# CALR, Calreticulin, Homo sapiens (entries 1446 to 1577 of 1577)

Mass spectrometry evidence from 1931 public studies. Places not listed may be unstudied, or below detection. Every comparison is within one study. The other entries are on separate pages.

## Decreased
• day 14 of neuronal differentiation vs undifferentiated iPSCs, in human KOLF2.1J iPSCs differentiated into neurons in culture: 1.6-fold (n=5)
• day 21 of neuronal differentiation vs undifferentiated iPSCs, in human KOLF2.1J iPSCs differentiated into neurons in culture: 1.8-fold (n=5)
• day 28 of neuronal differentiation vs undifferentiated iPSCs, in human KOLF2.1J iPSCs differentiated into neurons in culture: 2-fold (n=5)
• chronic BRAF-inhibitor resistant vs parental, both DMSO-treated, in human K029A melanoma cells: 1.3-fold (n=3)
• TGF-β1 (48 h) vs untreated, in culture medium of human kidney PDGFRβ+ mesenchymal cells: 1.6-fold (n=3)
• TGF-β1 (72 h) vs untreated, in culture medium of human kidney PDGFRβ+ mesenchymal cells: 1.5-fold (n=3)
• CL1-5 cell line vs CL1-0 cell line, in membrane proteins from human lung adenocarcinoma cell lines: 3.4-fold (n=3)
• fixed for 24 h (1) vs fresh, in single human MDA cells: 1.5-fold (n=19)
• CPYPP (10 µM, 24 h) vs untreated, in human MDA-MB-435 cells: 1.6-fold (n=2)
• formalin-fixed paraffin-embedded vs fresh frozen preservation, in WHO grade I meningioma tumour tissue from patients: 1.5-fold (n=8)
• 3D neurosphere culture vs 2D monolayer culture, in iPSC-derived neural stem cells from human donors: 1.3-fold (n=5)
• acinar cell carcinoma vs normal, in formalin-fixed paraffin-embedded pancreas tissue from people: 2.5-fold (n=9)
• pancreatoblastoma vs normal, in formalin-fixed paraffin-embedded pancreas tissue from people: 3.2-fold (n=9)
• pancreatic ductal adenocarcinoma vs normal, in formalin-fixed paraffin-embedded pancreas tissue from people: 2.6-fold (n=9)
• castration-resistant VCaP-CR vs hormone-naive VCaP tumours, in orthotopic tumours from human VCaP prostate cancer cells grown in the prostate of male nude mice: 2-fold (n=3)
• 48 h after enzymatic dissociation vs undissociated monolayer, in human induced pluripotent stem cell-derived retinal pigment epithelium monolayers: 1.4-fold (n=3)
• enlarged cells vs contact-inhibited cells, both in palbociclib for 6 days, in human RPE1 cells arrested in G1 with palbociclib: 1.4-fold (n=3)
• 10 µM TBBPS vs DMSO (4 days), in in vitro differentiated human SGBS adipocytes: 1.8-fold (n=4)
• leiomyosarcoma vs undifferentiated pleomorphic sarcoma, in formalin-fixed paraffin-embedded soft tissue sarcoma tumours from patients: 1.6-fold (n=10)
• 32 °C vs 37 °C in non-silencing control cells, in human U-2 OS osteosarcoma cells: 1.6-fold (n=4)
• 1 mM glyoxal (48 h) vs untreated, in primary human umbilical vein endothelial cells (HUVEC): 1.5-fold (n=4)
• Crohn's disease vs healthy controls, in urine of human adults: 2.3-fold (n=50)

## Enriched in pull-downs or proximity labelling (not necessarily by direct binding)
• AHA-labeled newly synthesized protein enrichment vs methionine-only negative control, both untreated, in newly synthesized proteins enriched by click chemistry from culture medium of human A375 melanoma cells: quantified only in AHA control (n=4)
• NCAP-GFP-His pull-down vs GFP-His alone, both untreated, in anti-His pull-downs from human A549 lung carcinoma cells transfected with GFP-His-tagged constructs: 2-fold (n=3)
• calnexin-HA pull-down vs untagged-cell pull-down, mock-infected, in anti-HA pull-downs of ER-enriched post-mitochondrial fractions from human A549 cells: 46-fold (n=6)
• LncPTEN1 RNA pull-down vs control pull-down, in RNA pull-downs from human A549 lung cancer cell lysates: 2.9-fold (n=3)
• CLN3-HA pull-down under starvation vs control pull-down, in anti-HA immunoprecipitates from human ARPE19 cells with doxycycline-inducible CLN3-HA: 3.1-fold (n=3)
• TMEM192-HA Lyso-IP of wild type cells vs cells without HA tag, in anti-HA Lyso-IP from human ARPE19 cells: 2.4-fold (n=4)
• RP11-433J24.5 microprotein pull-down vs FLAG control, in anti-FLAG pull-downs from human cells expressing FLAG-tagged constructs: quantified only in RP11-433J24.5 bait (n=3)
• RHBDL4 Dap trap vs catalytically dead Ala RHBDL4, in RHBDL4 substrate-trap pull-downs from human cells: quantified only in Dap trap (n=3)
• TMEM126A-Flag pull-down vs wild-type control, digitonin, in anti-FLAG pull-downs from human cultured cells: 2.3-fold (n=3)
• IL-12alpha co-IP vs empty vector, both UV-irradiated, in co-immunoprecipitates from transfected human cells: 93-fold (n=3)
• TXNDC15-GFP pull-down vs control IP, in GFP pull-downs from human cultured epithelial cells: 6.9-fold (n=2)
• PRSS35-BirA-HA induced with doxycycline vs uninduced vehicle control, in streptavidin pull-downs from human primary fibroblasts expressing PRSS35-BirA-HA: quantified only in Dox PRSS35-BirA (n=3)
• EZH1 pull-down vs IgG control, quiescent cells, in anti-EZH1 pull-downs from human fibroblasts vs anti-IgG pull-downs from human fibroblasts: 2-fold (n=3)
• UXT BioID vs EGFP BioID, starvation, in streptavidin pull-downs of BioID-labelled proteins from human Flp-In T-REx 293 cells: quantified only in UXT starved (n=3)
• anti-Protrudin immunoprecipitation vs no-antibody control, in immunoprecipitates from DSP-crosslinked human HCT116 cells: 3-fold (n=3)
• PP1alpha pull-down vs GFP alone, in Strep-Tactin pull-downs from human HEK293 Flp-In T-REx cells stably expressing Strep-HA tagged bait proteins: 8.2-fold (n=3)
• wild-type GCase pull-down vs empty vector control, in anti-FLAG pull-downs from human Flp-In T-REx HEK293 cells inducibly expressing V5-FLAG-tagged GCase or empty vector: 8.5-fold (n=2)
• E326K GCase pull-down vs empty vector control, in anti-FLAG pull-downs from human Flp-In T-REx HEK293 cells inducibly expressing V5-FLAG-tagged GCase or empty vector: 4.3-fold (n=2)
• hydroxylamine-treated (S-palmitoylated protein enrichment) vs no hydroxylamine control, in acyl-biotin exchange streptavidin pull-downs from human HEK293 cells: 24-fold (n=4)
• GPER1-APEX2 proximity labelling vs APEX2-NES control, in streptavidin pull-downs of biotinylated proteins from human HEK293T cells transiently expressing APEX2 fusion proteins: 46-fold (n=3)
• GPER1-APEX2 with estradiol vs APEX2-NES control, in streptavidin pull-downs of biotinylated proteins from human HEK293T cells transiently expressing APEX2 fusion proteins: 48-fold (n=3)
• APEX-p62 pull-down vs APEX alone, in APEX proximity-labelling pull-downs from human HEK293T cells: 2.5-fold (n=5)
• EMC1-myc (Bpa variants) pull-down vs empty vector control, in anti-myc pull-downs from human HEK293T cells: 6.7-fold (n=4)
• Flag-p62 pull-down vs empty vector pull-down, in anti-Flag pull-downs from human HEK293T cells: 8.5-fold (n=3)
• SunTag-tagged PFN1 C71G vs untagged PFN1 C71G, in streptavidin pull-downs from methanol-fixed human HEK293T cells expressing profilin 1 variants, labelled in trans with antibody-APEX2: 2.6-fold (n=3)
• SunTag-tagged PFN1 G118V vs untagged PFN1 G118V, in streptavidin pull-downs from methanol-fixed human HEK293T cells expressing profilin 1 variants, labelled in trans with antibody-APEX2: 4.7-fold (n=3)
• PRICKLE2 miniTurboID vs miniTurboID alone, in streptavidin pull-downs of biotinylated proteins from human HEK293 T-REx cells expressing miniTurboID-V5: 4.9-fold (n=5)
• PRICKLE3 miniTurboID vs miniTurboID alone, in streptavidin pull-downs of biotinylated proteins from human HEK293 T-REx cells expressing miniTurboID-V5: 4.5-fold (n=5)
• 3D spheroids (tumor-initiating cell enriched) vs 2D culture, in human L3.6pl pancreatic cancer cells: 1.4-fold (n=2)
• 3D spheroids (tumor-initiating cell enriched) vs 2D culture, in human L3.6sl pancreatic cancer cells: 1.4-fold (n=2)
• LOX-BioID pull-down vs control pull-down, in streptavidin pull-downs from human MDA-MB-468 cells: 6.1-fold (n=3)
• IFNAR1-TurboID vs Lyn11-GFP-TurboID, both with IFN-α2 for 20 min, in streptavidin pull-downs of biotinylated proteins from human MRC-5/hTERT lung fibroblasts expressing TurboID fusions: quantified only in IFNAR1 20 min (n=3)
• IFNAR1-TurboID vs Lyn11-GFP-TurboID, both with IFN-α2 for 60 min, in streptavidin pull-downs of biotinylated proteins from human MRC-5/hTERT lung fibroblasts expressing TurboID fusions: quantified only in IFNAR1 60 min (n=3)
• EVI1 IP vs IgG IP, in 4x PLASS control cells, in anti-EVI1 immunoprecipitates from nuclear lysates of human MUTZ3 cells vs IgG control immunoprecipitates from nuclear lysates of human MUTZ3 cells: quantified only in EVI1 IP PLASS (n=3)
• EVI1 IP vs IgG IP, in 4x PLDLS cells, in anti-EVI1 immunoprecipitates from nuclear lysates of human MUTZ3 cells vs IgG control immunoprecipitates from nuclear lysates of human MUTZ3 cells: quantified only in EVI1 IP PLDLS (n=3)
• Ac4GalNAz-labelled pull-down vs vehicle (DMSO) pull-down, in streptavidin pull-downs of newly synthesized extracellular matrix proteins from human NCI-H358 lung carcinoma cells grown in decellularized rat lung scaffolds: quantified only in scaffold Ac4GalNAz (n=3)
• surface-biotinylated capture vs control capture, hypoxia, in streptavidin pull-downs from patient-derived glioblastoma culture U3017MG: quantified only in Surface hypoxia (n=3)
• GFP-PODXL 4K>R pull-down vs GFP alone, in GFP-Trap pull-downs from human PC3 prostate cancer cells: 2.7-fold (n=3)
• basolateral biotinylated pull-down vs non-biotinylated background, in NeutrAvidin pull-downs from polarized human T84 cell monolayers on transwell inserts: 7.6-fold (n=4)
• FLAG-KANSL2 pull-down vs parental cells without tag, in anti-FLAG pull-downs from human THP1 cells: 2.2-fold (n=4)
• FLAG-KANSL3 pull-down vs parental cells without tag, in anti-FLAG pull-downs from human THP1 cells: 2.3-fold (n=4)
• Env BioID vs negative control, in BioID proximity-labelled proteins from human T-REx HEK293 cells: 8.2-fold (n=4)
• NS2A BioID vs negative control, in BioID proximity-labelled proteins from human T-REx HEK293 cells: 19-fold (n=3)
• NS2B BioID vs negative control, in BioID proximity-labelled proteins from human T-REx HEK293 cells: 16-fold (n=4)
• NS4A BioID vs negative control, in BioID proximity-labelled proteins from human T-REx HEK293 cells: 16-fold (n=4); this study has 2 more such comparisons
• surface-biotinylated capture vs control capture, normoxia, in streptavidin pull-downs from human U87MG glioma cells: 12-fold (n=3)
• surface-biotinylated capture vs control capture, hypoxia, in streptavidin pull-downs from human U87MG glioma cells: 11-fold (n=3)

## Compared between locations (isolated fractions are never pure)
• embryonal carcinoma cells vs foreskin fibroblasts, in Homo sapiens: 1.7-fold lower (n=3)
• adipocyte-fraction EVs vs stromal vascular fraction EVs, in Homo sapiens extracellular vesicles: 3.1-fold higher (n=11)
• anion exchange early peak vs protein extract, in guanidine-HCl extracts of thoracic aortic aneurysm tissue from patients: 16-fold higher (n=3)
• anion exchange late peak vs early peak, in guanidine-HCl extracts of thoracic aortic aneurysm tissue from patients: 10-fold lower (n=3)
• heparin cation exchange peak vs protein extract, in guanidine-HCl extracts of thoracic aortic aneurysm tissue from patients: 5-fold lower (n=4)
• EV-rich SEC fraction vs bulk protein SEC fraction, in Homo sapiens ascites: 21-fold higher (n=12)
• blood outgrowth endothelial cells vs umbilical vein endothelial cells, both untreated, in Homo sapiens: 1.7-fold higher (n=3)
• density fraction 4 (endo-lysosomal-enriched EVs) vs fraction 1 (plasma membrane-enriched EVs), in extracellular vesicles isolated by density gradient from postmortem brain tissue of individuals with Alzheimer's disease: 2.4-fold higher (n=8)
• density fraction 7 (mitochondria-enriched EVs) vs fraction 4 (endo-lysosomal-enriched EVs), in extracellular vesicles isolated by density gradient from postmortem brain tissue of individuals with Alzheimer's disease: 2-fold higher (n=8)
• density fraction 8 vs fraction 1, in extracellular vesicles isolated by density gradient from postmortem brain tissue of individuals with Alzheimer's disease: 2.3-fold higher (n=5)
• immune-enriched vs tumor-enriched cellular neighborhood, in archival FFPE triple-negative breast cancer tissue, laser-microdissected cellular neighborhoods: 1.6-fold higher (n=4)
• CAF secretome vs colorectal cancer cell secretome, in Homo sapiens culture medium: 1.3-fold higher (n=9)
• cancer-associated fibroblasts vs cancer cell lines, in Homo sapiens: 2.6-fold higher (n=3)
• P3 subpopulation vs unfractionated bulk sEVs, in Homo sapiens cardiac progenitor cells extracellular vesicles: quantified only in P3 smallest (n=4)
• P3 vs P2 subpopulation, in small extracellular vesicles from human cardiac progenitor cell cultures, SEC-separated: quantified only in P3 smallest (n=4)
• membrane/organelle fraction vs cytosol, resting cells, in Homo sapiens CD4+ T cells: 4.4-fold higher (n=3)
• extracellular vesicles vs input CSF, in Homo sapiens cerebrospinal fluid: 4.8-fold lower (n=2, technical repeats)
• cerebrospinal fluid vs blood plasma, medulloblastoma patients, in Homo sapiens extracellular vesicles: 4.9-fold higher (n=3)
• nucleus vs cytoplasm in mock-infected cells, in Homo sapiens cultured cells: 5.9-fold lower (n=4)
• cultured fibroblasts vs cultured keratinocytes, in Homo sapiens: 5-fold higher (n=5)
• exomeres vs extracellular vesicle pellet, 2D culture, in conditioned medium of human DiFi colorectal cancer cells: 3.3-fold higher (n=3)
• supermeres vs extracellular vesicle pellet, 2D culture, in conditioned medium of human DiFi colorectal cancer cells: 14-fold higher (n=3)
• supermeres vs extracellular vesicle pellet, 3D culture, in conditioned medium of human DiFi colorectal cancer cells: 4.9-fold higher (n=3)
• embryonic stem cells vs foreskin fibroblasts, in Homo sapiens: 2.4-fold lower (n=3)
• fibroblasts vs embryonic stem cells, in Homo sapiens: 2.4-fold higher (n=3)
• fibroblastic foci vs IPF alveoli, in laser-capture microdissected formalin-fixed lung tissue from humans: 3.1-fold higher (n=12)
• fibroblasts vs iPSCs, in Homo sapiens: 2.9-fold higher (n=3)
• foreskin fibroblasts vs H9 embryonic stem cells, in Homo sapiens: 2-fold higher (n=3)
• foreskin fibroblasts vs HS980 embryonic stem cells, in Homo sapiens: 1.9-fold higher (n=3)
• nuclear vs cytoplasmic fraction, mock-infected, in Homo sapiens foreskin fibroblasts: 9.1-fold lower (n=3)
• HBMEC/ciB vs hCMEC/D3 plasma membrane, in Homo sapiens plasma membrane: 2.1-fold lower (n=3)
• plasma membrane vs crude membrane in hCMEC/D3 cells, in Homo sapiens hCMEC/D3 cells: 1.7-fold lower (n=3)
• immortalized HCMEC/D3 cells vs primary HBMVEC, in Homo sapiens: 1.6-fold lower (n=3)
• nuclear fraction vs cytoplasmic fraction, in Homo sapiens HEK293F cells: 33-fold lower (n=4)
• microsomes vs cell lysate, in human HEK293T cells expressing cleavable epitope-tagged REEP5: 2.5-fold higher (n=3)
• microsomes vs cell lysate, in human HEK293T cells expressing cleavable epitope-tagged SEC61b: 2.7-fold higher (n=3)
• hepatic stellate cells vs hepatocytes, in Homo sapiens: 1.9-fold lower (n=3)
• Huh-7 Lunet hepatoma cells vs HEK293 cells, in Homo sapiens: 3.2-fold higher (n=4)
• hiPS cells vs HEK293 cells, both carrying inducible KRAB-dCas9, in Homo sapiens: 1.8-fold higher (n=3)
• 30,000 g pellet vs 10,000 g pellet, in extracellular vesicles from conditioned medium of human Jurkat cells: 1.5-fold lower (n=3)
• 100,000 g pellet vs 10,000 g pellet, in extracellular vesicles from conditioned medium of human Jurkat cells: 2.5-fold lower (n=3)
• KURAMOCHI vs OVSAHO cells, in Homo sapiens: 4.1-fold lower (n=6)
• CD44-negative GLAST-negative oligodendrocyte-like cells vs CD44-positive GLAST-positive astrocyte-like cells, in sorted cells of the IDH1-mutant astrocytoma-derived line LGG275 after growth factor withdrawal: 1.7-fold lower (n=3)
• liver sinusoidal endothelial cells vs hepatocytes, in Homo sapiens: 4-fold lower (n=3)
• MoVes vs small EVs, in extracellular vesicles from human MDA-MB-231 breast cancer cells: 78-fold higher (n=3)
• monocytes vs CD8+ T cells, in Homo sapiens: 2.5-fold higher (n=4)
• extracellular vesicle fraction vs soluble factor fraction, in serum-free conditioned medium of human MRC5 lung fibroblasts: 12-fold lower (n=5)
• nucleus vs whole cell input, in human neural stem cells: 3-fold lower (n=4)
• nucleus vs cytosol, in human neural stem cells: 3.2-fold lower (n=4)
• islets vs exocrine tissue, non-pregnant, in Homo sapiens: 1.6-fold lower (n=6)
• large EVs vs small EVs, both from non-demented controls, in Homo sapiens prefrontal cortex: 3.8-fold higher (n=3, technical repeats)
• RS4;11 B-ALL cells vs EBV B lymphoblastoid cells, in Homo sapiens cell surface: 3.7-fold higher (n=3)
• SCC-25 cells vs HSC-6 cells, in Homo sapiens: 3.3-fold higher (n=3)
• skull vs vertebra, in Homo sapiens: 1.5-fold lower (n=15)
• large extracellular vesicles vs cell lysate, in human SW480 colorectal cancer cells: 3.4-fold lower (n=3)
• small membrane-bound remnants vs cell lysate, in human SW480 colorectal cancer cells: 1.7-fold lower (n=3)
• large extracellular vesicles vs cell lysate, in human SW620 colorectal cancer cells: 3.9-fold lower (n=3)
• extracellular vesicles vs whole cell lysate, in Homo sapiens trophectoderm stem cells: 1.8-fold lower (n=6)
• purified myelin vs white matter homogenate, in Homo sapiens white matter: 4.6-fold lower (n=2)

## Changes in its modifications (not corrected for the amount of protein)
• S69 phosphorylation (P27797): LB-100 (4 µM, 12 h) vs untreated, in human SW-480 colorectal adenocarcinoma cells: 3.1-fold lower (n=4)
• Y109 tyrosine phosphorylation (P27797): CSK inhibitor (15 min) vs DMSO, in human TMD8 B-cell lymphoma cells: 2.2-fold lower (n=3)
• Y109 tyrosine phosphorylation (P27797): CSK inhibitor (120 min) vs DMSO, in human TMD8 B-cell lymphoma cells: 2.3-fold lower (n=3)
• Y109 phosphotyrosine (P27797): ETC-159 (56 h) vs vehicle, in orthotopic xenograft tumours of human HPAF-II pancreatic cancer cells in NSG mice: 1.8-fold lower (n=5)